## Mus musculus Zdhhc12 Palmitoyltransferase ZDHHC12 [Q8VC90]

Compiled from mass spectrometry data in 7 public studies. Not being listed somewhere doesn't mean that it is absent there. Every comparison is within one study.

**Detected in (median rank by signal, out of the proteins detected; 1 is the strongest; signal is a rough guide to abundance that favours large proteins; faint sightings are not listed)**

Hepa 1-6 cells [rank 4600 of 7800 (1 study)]
MIN6 cells [rank 5000 of 8300 (1 study)]
hepatoma cells [rank 5800 of 8600 (1 study)]

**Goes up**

primary CD4+ T cells from mice transduced with an empty vector | CD3/CD28 activation for 48 h vs non-stimulated, empty vector | quantified only in Control 48 h (n=4)
EpCAM+ colonic epithelial cells sorted from distal colon of C57BL/6 mice | wild-type C. rodentium-attached cells (6 dpi) vs uninfected | 1.9-fold (n=3)
EpCAM+ colonic epithelial cells sorted from distal colon of C57BL/6 mice | CRM12 C. rodentium-attached cells (6 dpi) vs uninfected | 1.9-fold (n=3)
mouse Hepa1-6 hepatoma cells | 6-AN/Cys@ZIF-8 (24 h) vs untreated | 2.4-fold (n=4)
immortalized adult-derived mouse microglial (IMG) cells | LPS (24 h) vs untreated, in Kdm5b knockout cells | 1.6-fold (n=3)

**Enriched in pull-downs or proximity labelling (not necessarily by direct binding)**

anti-HA pull-downs from homozygous VPS35 D620N knock-in mouse embryonic fibroblasts | LysoTag lysosome IP vs mock IP | 6.5-fold (n=6)